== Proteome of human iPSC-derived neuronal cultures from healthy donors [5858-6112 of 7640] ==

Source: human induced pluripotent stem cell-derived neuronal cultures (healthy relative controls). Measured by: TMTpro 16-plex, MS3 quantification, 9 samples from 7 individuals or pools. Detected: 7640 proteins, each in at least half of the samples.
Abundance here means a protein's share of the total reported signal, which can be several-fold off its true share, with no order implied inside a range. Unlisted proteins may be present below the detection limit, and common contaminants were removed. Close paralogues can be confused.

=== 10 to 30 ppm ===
gene,protein name
ADGRL1,Adhesion G protein-coupled receptor L1
AK5,Adenylate kinase isoenzyme 5
AKAP10,"A-kinase anchor protein 10, mitochondrial"
AMOT,Angiomotin
ANKRD11,Ankyrin repeat domain-containing protein 11
ANTXR1,Anthrax toxin receptor 1
ANXA1,Annexin A1
AP3M2,AP-3 complex subunit mu-2
AP5M1,AP-5 complex subunit mu-1
ARG2,"Arginase-2, mitochondrial"
ARHGEF10,Rho guanine nucleotide exchange factor 10
ARL5A,ADP-ribosylation factor-like protein 5A
ATL3,Atlastin-3
ATP1A2,Sodium/potassium-transporting ATPase subunit alpha-2
ATP2B3,Plasma membrane calcium-transporting ATPase 3
ATP6V0A2,V-type proton ATPase 116 kDa subunit a 2
ATRAID,All-trans retinoic acid-induced differentiation factor
BCL7B,B-cell CLL/lymphoma 7 protein family member B
BCL7C,B-cell CLL/lymphoma 7 protein family member C
BRWD3,Bromodomain and WD repeat-containing protein 3
BTBD8,BTB/POZ domain-containing protein 8
BTN2A1,Butyrophilin subfamily 2 member A1
C1orf174,UPF0688 protein C1orf174
C1orf21,Uncharacterized protein C1orf21
C8orf33,UPF0488 protein C8orf33
CABLES2,CDK5 and ABL1 enzyme substrate 2
CACUL1,CDK2-associated and cullin domain-containing protein 1
CARMIL1,F-actin-uncapping protein LRRC16A
CCDC136,Coiled-coil domain-containing protein 136
CCDC71L,Coiled-coil domain-containing protein 71L
CCNYL1,Cyclin-Y-like protein 1
CENPK,Centromere protein K
CENPP,Centromere protein P
CEP192,Centrosomal protein of 192 kDa
CEP290,Centrosomal protein of 290 kDa
CERS2,Ceramide synthase 2
CHM,Rab proteins geranylgeranyltransferase component A 1
CIAO2B,Cytosolic iron-sulfur assembly component 2B
CLEC16A,Protein CLEC16A
COA6,Cytochrome c oxidase assembly factor 6 homolog
DALRD3,DALR anticodon-binding domain-containing protein 3
DBX1,Homeobox protein DBX1
DCAF16,DDB1- and CUL4-associated factor 16
DERL1,Derlin-1
DERL2,Derlin-2
DHRS7B,Dehydrogenase/reductase SDR family member 7B
DIAPH2,Protein diaphanous homolog 2
DMAC2L,"ATP synthase subunit s, mitochondrial"
DNAJB14,DnaJ homolog subfamily B member 14
DNAJC12,DnaJ homolog subfamily C member 12
DNER,Delta and Notch-like epidermal growth factor-related receptor
DOP1A,Protein DOP1A
DPF1,Zinc finger protein neuro-d4
DPM3,Dolichol-phosphate mannosyltransferase subunit 3
DTD2,D-aminoacyl-tRNA deacylase 2
DTNBP1,Dysbindin
DYNC1I1,Cytoplasmic dynein 1 intermediate chain 1
ENO3,Beta-enolase
ENTPD5,Nucleoside diphosphate phosphatase ENTPD5
EPC1,Enhancer of polycomb homolog 1
EPM2A,Laforin
EVI5,Ecotropic viral integration site 5 protein homolog
FAM114A1,Protein NOXP20
FAR1,Fatty acyl-CoA reductase 1
FAT3,Protocadherin Fat 3
FBXO11,F-box only protein 11
FBXO3,F-box only protein 3
FBXO38,F-box only protein 38
FGFR2,Fibroblast growth factor receptor 2
FIGNL2,Fidgetin-like protein 2
FIZ1,Flt3-interacting zinc finger protein 1
FKBPL,FK506-binding protein-like
GEMIN6,Gem-associated protein 6
GET1,Guided entry of tail-anchored proteins factor 1
GGA2,ADP-ribosylation factor-binding protein GGA2
GNB1L,Guanine nucleotide-binding protein subunit beta-like protein 1
GOLPH3L,Golgi phosphoprotein 3-like
GPATCH11,G patch domain-containing protein 11
GPC6,Glypican-6
GRB10,Growth factor receptor-bound protein 10
GRIK3,"Glutamate receptor ionotropic, kainate 3"
GTF2H1,General transcription factor IIH subunit 1
GTF2H4,General transcription factor IIH subunit 4
GTPBP10,GTP-binding protein 10
GUF1,"Translation factor GUF1, mitochondrial"
HLA-C,"HLA class I histocompatibility antigen, C alpha chain"
HNRNPCL1,Heterogeneous nuclear ribonucleoprotein C-like 1
HOXB6,Homeobox protein Hox-B6
HSD17B8,(3R)-3-hydroxyacyl-CoA dehydrogenase
HUS1,Checkpoint protein HUS1
IFT22,Intraflagellar transport protein 22 homolog
IFT43,Intraflagellar transport protein 43 homolog
IFT70A,Intraflagellar transport protein 70A
ING3,Inhibitor of growth protein 3
INSM1,Insulinoma-associated protein 1
INTS15,Integrator complex subunit 15
ITM2C,Integral membrane protein 2C
KANSL3,KAT8 regulatory NSL complex subunit 3
KAT2A,Histone acetyltransferase KAT2A
KIAA1549,UPF0606 protein KIAA1549
KIF3C,Kinesin-like protein KIF3C
KLHL36,Kelch-like protein 36
LIPE,Hormone-sensitive lipase
LMF1,Lipase maturation factor 1
LMO3,LIM domain only protein 3
LPP,Lipoma-preferred partner
LYRM7,Complex III assembly factor LYRM7
MAP3K2,Mitogen-activated protein kinase kinase kinase 2
MAP4K3,Mitogen-activated protein kinase kinase kinase kinase 3
MAP9,Microtubule-associated protein 9
MINDY1,Ubiquitin carboxyl-terminal hydrolase MINDY-1
MRGBP,MRG/MORF4L-binding protein
MRPL10,Large ribosomal subunit protein uL10m
MRPL23,Large ribosomal subunit protein uL23m
MTHFD2L,"Bifunctional methylenetetrahydrofolate dehydrogenase/cyclohydrolase 2, mitochondrial"
MTMR14,"Phosphatidylinositol-3,5-bisphosphate 3-phosphatase MTMR14"
MTRES1,Mitochondrial transcription rescue factor 1
MYLK,"Myosin light chain kinase, smooth muscle"
NAA20,N-alpha-acetyltransferase 20
NAP1L5,Nucleosome assembly protein 1-like 5
NAV3,Neuron navigator 3
NCAPD3,Condensin-2 complex subunit D3
NCAPH2,Condensin-2 complex subunit H2
NDUFA3,NADH dehydrogenase [ubiquinone] 1 alpha subcomplex subunit 3
NELL2,Protein kinase C-binding protein NELL2
NFYA,Nuclear transcription factor Y subunit alpha
NLGN3,Neuroligin-3
NPM3,Nucleoplasmin-3
NR2C2,Nuclear receptor subfamily 2 group C member 2
NSA2,Ribosome biogenesis protein NSA2 homolog
NTHL1,Endonuclease III-like protein 1
NTRK3,NT-3 growth factor receptor
NUP42,Nucleoporin NUP42
OPCML,Opioid-binding protein/cell adhesion molecule
ORMDL3,ORM1-like protein 3
OTP,Homeobox protein orthopedia
PAN3,PAN2-PAN3 deadenylation complex subunit PAN3
PANK1,Pantothenate kinase 1
PARD6B,Partitioning defective 6 homolog beta
PAX3,Paired box protein Pax-3
PDE1A,"Dual specificity calcium/calmodulin-dependent 3',5'-cyclic nucleotide phosphodiesterase 1A"
PDE2A,"cGMP-dependent 3',5'-cyclic phosphodiesterase"
PDLIM7,PDZ and LIM domain protein 7
PHACTR3,Phosphatase and actin regulator 3
PIAS4,E3 SUMO-protein ligase PIAS4
PKNOX1,Homeobox protein PKNOX1
PLEKHA8,Pleckstrin homology domain-containing family A member 8
PLEKHG2,Pleckstrin homology domain-containing family G member 2
PLEKHH3,Pleckstrin homology domain-containing family H member 3
PLPP3,Phospholipid phosphatase 3
PMF1,Polyamine-modulated factor 1
PNO1,RNA-binding protein PNO1
POLR1F,DNA-directed RNA polymerase I subunit RPA43
POMGNT2,"Protein O-linked-mannose beta-1,4-N-acetylglucosaminyltransferase 2"
POMP,Proteasome maturation protein
POP4,Ribonuclease P protein subunit p29
POU3F4,"POU domain, class 3, transcription factor 4"
PPP1R11,E3 ubiquitin-protein ligase PPP1R11
PPP2R5A,Serine/threonine-protein phosphatase 2A 56 kDa regulatory subunit alpha isoform
PRKAB2,5'-AMP-activated protein kinase subunit beta-2
PRMT6,Protein arginine N-methyltransferase 6
PSEN1,Presenilin-1
PSMC3IP,Homologous-pairing protein 2 homolog
PTCD1,"Pentatricopeptide repeat-containing protein 1, mitochondrial"
PTPN5,Tyrosine-protein phosphatase non-receptor type 5
PVR,Poliovirus receptor
PXDN,Peroxidasin homolog
PYGO1,Pygopus homolog 1
RAB30,Ras-related protein Rab-30
RAP2C,Ras-related protein Rap-2c
RCC1L,RCC1-like G exchanging factor-like protein
RCE1,CAAX prenyl protease 2
RECQL5,ATP-dependent DNA helicase Q5
RETREG3,Reticulophagy regulator 3
RGMB,Repulsive guidance molecule B
RGS20,Regulator of G-protein signaling 20
RHOG,Rho-related GTP-binding protein RhoG
RNF169,E3 ubiquitin-protein ligase RNF169
RNPC3,RNA-binding region-containing protein 3
RPF1,Ribosome production factor 1
RPS6KA2,Ribosomal protein S6 kinase alpha-2
SCG5,Neuroendocrine protein 7B2
SECISBP2L,Selenocysteine insertion sequence-binding protein 2-like
SELENOO,"Protein adenylyltransferase SelO, mitochondrial"
SERPING1,Plasma protease C1 inhibitor
SETD1B,Histone-lysine N-methyltransferase SETD1B
SETX,Probable helicase senataxin
SFXN4,Sideroflexin-4
SH3BP1,SH3 domain-binding protein 1
SH3GL2,Endophilin-A1
SHARPIN,Sharpin
SHB,SH2 domain-containing adapter protein B
SIGMAR1,Sigma non-opioid intracellular receptor 1
SIK3,Serine/threonine-protein kinase SIK3
SLC39A14,Metal cation symporter ZIP14
SLC7A6OS,Probable RNA polymerase II nuclear localization protein SLC7A6OS
SLX9,Ribosome biogenesis protein SLX9 homolog
SNAP23,Synaptosomal-associated protein 23
SNRPF,Small nuclear ribonucleoprotein F
SOS2,Son of sevenless homolog 2
SOX1,Transcription factor SOX-1
SPOUT1,28S rRNA (uridine-N(3))-methyltransferase
SQSTM1,Sequestosome-1
SUMO4,Small ubiquitin-related modifier 4
SUPT7L,STAGA complex 65 subunit gamma
SURF1,Surfeit locus protein 1
SUV39H2,Histone-lysine N-methyltransferase SUV39H2
SYNGR3,Synaptogyrin-3
SYT6,Synaptotagmin-6
TACO1,Translational activator of cytochrome c oxidase 1
TCEAL2,Transcription elongation factor A protein-like 2
THADA,tRNA (32-2'-O)-methyltransferase regulator THADA
TIMM23B,Mitochondrial import inner membrane translocase subunit Tim23B
TIPIN,TIMELESS-interacting protein
TLE4,Transducin-like enhancer protein 4
TMED3,Transmembrane emp24 domain-containing protein 3
TMEM231,Transmembrane protein 231
TNIP1,TNFAIP3-interacting protein 1
TOMM40L,Mitochondrial import receptor subunit TOM40B
TOX,Thymocyte selection-associated high mobility group box protein TOX
TPRG1L,Tumor protein p63-regulated gene 1-like protein
TRAF6,TNF receptor-associated factor 6
TRAF7,E3 ubiquitin-protein ligase TRAF7
TRIM46,Tripartite motif-containing protein 46
TRNAU1AP,tRNA selenocysteine 1-associated protein 1
TSC22D2,TSC22 domain family protein 2
TSEN34,tRNA-splicing endonuclease subunit Sen34
TTI1,TELO2-interacting protein 1 homolog
TUBA8,Tubulin alpha-8 chain
TYW1,S-adenosyl-L-methionine-dependent tRNA 4-demethylwyosine synthase TYW1
UBE2A,Ubiquitin-conjugating enzyme E2 A
UGCG,Ceramide glucosyltransferase
USF1,Upstream stimulatory factor 1
USP40,Ubiquitin carboxyl-terminal hydrolase 40
USP42,Ubiquitin carboxyl-terminal hydrolase 42
VMA12,Vacuolar ATPase assembly protein VMA12
WDR13,WD repeat-containing protein 13
WDR17,WD repeat-containing protein 17
WDR20,WD repeat-containing protein 20
WNT5A,Protein Wnt-5a
XPA,DNA repair protein complementing XP-A cells
ZBTB40,Zinc finger and BTB domain-containing protein 40
ZDHHC17,Palmitoyltransferase ZDHHC17
ZFAND2B,AN1-type zinc finger protein 2B
ZFTA,Zinc finger translocation-associated protein
ZFYVE21,Zinc finger FYVE domain-containing protein 21
ZNF106,Zinc finger protein 106
ZNF264,Zinc finger protein 264
ZNF385A,Zinc finger protein 385A
ZNF664,Zinc finger protein 664
ZNF71,Endothelial zinc finger protein induced by tumor necrosis factor alpha
ZNF738,Zinc finger protein 738
ZNF777,Zinc finger protein 777
ZNF830,Zinc finger protein 830
ZNRD2,Protein ZNRD2